## Mus musculus Cwc25, Pre-mRNA-splicing factor CWC25 homolog [Q9DBF7]

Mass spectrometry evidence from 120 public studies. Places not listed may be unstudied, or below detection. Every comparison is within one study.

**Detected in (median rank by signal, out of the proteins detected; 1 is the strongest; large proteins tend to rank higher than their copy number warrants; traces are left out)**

  late 1-cell embryo	rank 780 of 5200 (2 studies, 600 to 950)
  late 2-cell embryo	rank 860 of 5200 (2 studies, 840 to 870)
  MII oocytes	rank 990 of 5200 (2 studies, 750 to 1200)
  hematopoietic progenitor cells	rank 1700 of 6600 (1 study)
  primary myoblasts	rank 2200 of 6000 (1 study)
  CGR8 cells	rank 2400 of 6000 (1 study)
  naive CD4+ T cells	rank 2000 of 4200 (2 studies, 1500 to 2500)
  pancreatic cancer organoids	rank 2300 of 5100 (1 study)
  spinal cord macrophages	rank 2900 of 8400 (1 study)
  lymph node T cells	rank 2800 of 7000 (1 study)
  activated CD4+ T cells	rank 2300 of 4400 (1 study)
  Th17 cells	rank 2700 of 6000 (1 study)
  E0771 cells	rank 2700 of 6000 (1 study)
  T cells	rank 2900 of 6800 (2 studies, 2600 to 3200)
  Hepa 1-6 cells	rank 3200 of 7800 (1 study)
  bone marrow inflammatory monocytes	rank 3000 of 6700 (1 study)
  cytotoxic T cells	rank 3100 of 6800 (2 studies, 3100 to 3200)
  thymus	rank 3500 of 7900 (2 studies, 3000 to 4000)
  embryonic stem cells	rank 3000 of 5600 (13 studies, middle half 2800 to 3400)
  kidney glomerulus	rank 3900 of 8800 (1 study)
  microglia	rank 3500 of 7000 (3 studies, 2300 to 3500)
  Th2 cells	rank 3600 of 7200 (2 studies, 2800 to 4300)
  natural killer cells	rank 2900 of 4600 (1 study)
  CD4+ T cells	rank 3600 of 7100 (5 studies, 2600 to 4000)
  J774A.1 cells	rank 3300 of 5900 (1 study)
  MEF cells	rank 3100 of 5100 (1 study)
  CD8+ T cells	rank 3600 of 6800 (10 studies, middle half 3100 to 4200)
  gastruloids	rank 2900 of 4400 (1 study)
  activated splenocytes	rank 3100 of 5000 (1 study)
  spermatogonia	rank 3800 of 7300 (1 study)
  BMA3.1A7 cells	rank 3300 of 5500 (1 study)
  retina	rank 3700 of 6800 (2 studies, 3500 to 3800)
  mIMCD3 cells	rank 3300 of 5400 (1 study)
  mast cells	rank 3600 of 6600 (1 study)
  embryonic fibroblasts	rank 3800 of 6900 (5 studies, 2800 to 5200)
  naive CD8+ T cells	rank 3100 of 4700 (2 studies, 2800 to 3400)
  pluripotent stem cells	rank 3800 of 7000 (1 study)
  immortalized bone marrow-derived macrophages	rank 3600 of 6300 (1 study)
  bone marrow-derived macrophages	rank 3700 of 6400 (2 studies, 3500 to 3900)
  activated B cells	rank 4200 of 7800 (2 studies, 3700 to 4700)
  cortical neurons	rank 4000 of 7000 (2 studies, 3100 to 4900)
  spermatocytes	rank 4000 of 7000 (1 study)
  ML-1 cells	rank 4100 of 7100 (1 study)
  somites	rank 4200 of 7500 (1 study)
  RAW264.7 cells	rank 3800 of 6200 (1 study)
  LLC cells	rank 3600 of 5500 (1 study)
  pancreatic cancer cells	rank 4100 of 7100 (1 study)
  glomeruli	rank 4800 of 9700 (1 study)
  posterior presomitic mesoderm	rank 4300 of 7400 (1 study)
  NIH-3T3 cells	rank 4200 of 6800 (2 studies, 4000 to 4300)
  B cells	rank 4200 of 6800 (2 studies, 3300 to 5000)
  blood progenitor cells	rank 4600 of 8300 (1 study)
  spleen	rank 4700 of 8500 (4 studies, 3800 to 5800)
  hepatoma cells	rank 4800 of 8600 (1 study)
  IMG microglial cells	rank 4500 of 7700 (2 studies, 4400 to 4700)
  MH22a cells	rank 4100 of 6300 (1 study)
  anterior presomitic mesoderm	rank 4500 of 7500 (1 study)
  ovary	rank 4700 of 7900 (1 study)
  colon epithelial cells	rank 4300 of 6800 (1 study)
  lung	rank 5000 of 8800 (4 studies, 2200 to 6000)
  liver	rank 4400 of 6800 (8 studies, middle half 3400 to 5200)
  hippocampal neurons	rank 4700 of 8000 (1 study)
  N9 microglia	rank 4300 of 6300 (1 study)
  round spermatids	rank 4600 of 7000 (1 study)
  fibroblasts	rank 5000 of 7900 (1 study)
  testis	rank 5300 of 8600 (1 study)
  spinal cord stem cell cultures	rank 5200 of 7700 (1 study)
  embryo head	rank 5100 of 7400 (1 study)
  BV-2 cells	rank 5500 of 8100 (1 study)
  primary neurons	rank 6000 of 9200 (1 study)
  kidney	rank 6700 of 11000 (1 study)
  brain	rank 7300 of 11000 (1 study)

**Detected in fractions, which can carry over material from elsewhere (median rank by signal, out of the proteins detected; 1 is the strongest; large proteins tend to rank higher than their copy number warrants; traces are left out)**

  embryonic stem cells, chromatin	rank 950 of 5400 (2 studies, 740 to 1200)
  pluripotent stem cells, chromatin	rank 1300 of 5600 (1 study)
  embryonic stem cells, nucleus	rank 1700 of 6700 (1 study)

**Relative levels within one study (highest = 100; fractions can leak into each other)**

  late 1-cell embryo 100, MII oocytes 93, 4-cell embryo 88, late 2-cell embryo 81, down to blastocyst 26
  microglia 100, BV-2 cells 24, cultured microglia 11
  fractions of neural stem cells: nucleus 100, whole 38, cytosol 24

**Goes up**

  primary B cells from mouse lymph nodes; activated vs naive: 1.8-fold (n=3)
  flow-sorted bone marrow neutrophils of adult mice; Candida albicans infection (5 days) vs PBS injection: 2.3-fold (n=3)
  decellularized extracellular matrix of colon from mice; DSS colitis day 80 vs healthy: 7.9-fold (n=5)
  cultured mouse cells with mutant ZNG1 vs cultured mouse cells with wild-type ZNG1; ZNG1 mutant vs wild type, both with Beng50: 1.9-fold (n=4)
  mouse E14Tg2a embryonic stem cells; CHIR99021 only (PD0325901 withdrawn) for 1 day vs 2iL: 1.6-fold (n=3)
  mouse Hepa1-6 hepatoma cells; 6-AN/Cys@ZIF-8 (24 h) vs untreated: 1.9-fold (n=4)
  immortalized bone-marrow-derived macrophages from mice; Pam3CSK4 (100 ng/mL, 6 h) vs untreated: 2.3-fold (n=3)
  immortalized bone-marrow-derived macrophages from mice; Pam3CSK4 priming then transfected Kdo2-lipid A vs untreated: 2.3-fold (n=3)
  immortalized bone-marrow-derived macrophages from mice; Pam3CSK4 priming then transfected lipid IVa vs untreated: 2.3-fold (n=3)
  intestinal epithelial cells isolated from the colon of mice; wild-type Citrobacter rodentium infection vs uninfected: 1.3-fold (n=2)
  sorted male germ cells from mouse testis; early diplotene vs late pachytene spermatocytes: 1.6-fold (n=3)

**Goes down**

  primary B cells from mouse lymph nodes, activated in culture; rapamycin vs no rapamycin, both with anti-IgM + anti-CD40 + IL-4: 2-fold (n=3)
  membrane fraction of bone marrow cells from INR leukemic mice co-cultured with bone marrow endothelial cells; Compound 27 Elovl1 inhibitor (7 days) vs vehicle: 1.5-fold (n=3)
  primary hepatocytes isolated from liver of adult male C57BL/6NTac mice and 2D-cultured vs liver of adult male C57BL/6NTac mice; 24 h 2D culture of primary hepatocytes vs whole liver: 5.9-fold (n=8)
  sorted male germ cells from mouse testis; zygotene vs leptotene spermatocytes: 2.2-fold (n=3)

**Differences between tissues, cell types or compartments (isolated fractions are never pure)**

  Mus musculus nuclear extract; lung vs liver, ZT7: 3.2-fold lower (n=3)
  mouse neural stem cells; nucleus vs whole cell input: 2.7-fold higher (n=4)
  mouse neural stem cells; nucleus vs cytosol: 3.9-fold higher (n=4)

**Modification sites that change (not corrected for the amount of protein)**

  S307 phosphorylation (Q9DBF7): hippocampus of adult male C57BL/6N mice; pilocarpine-induced status epilepticus vs mock treatment, both 4 h after, diazepam given to both: 1.7-fold higher (n=4)
  S307 phosphorylation (Q9DBF7): hippocampus of adult male C57BL/6N mice; pilocarpine-induced status epilepticus vs mock treatment, both 24 h after, diazepam given to both: 1.4-fold higher (n=4)
  S307 and/or S309 phosphorylation (Q9DBF7): mouse Ba/F3 pro-B cells expressing JAK2; JAK2 V617F vs wild-type JAK2, both untreated: quantified only in V617F untreated (n=4)
  S309 phosphorylation (Q9DBF7): hippocampus of adult male C57BL/6N mice; pilocarpine-induced status epilepticus vs mock treatment, both 4 h after, diazepam given to both: 1.7-fold higher (n=4)
  S309 phosphorylation (Q9DBF7): hippocampus of adult male C57BL/6N mice; pilocarpine-induced status epilepticus vs mock treatment, both 24 h after, diazepam given to both: 1.4-fold higher (n=4)
  S328 phosphorylation (Q9DBF7): quiescent primary lung fibroblasts from mice, grown to confluence in culture; 32 °C vs 37 °C, both in 350 mOsm/l medium: 1.4-fold lower (n=2)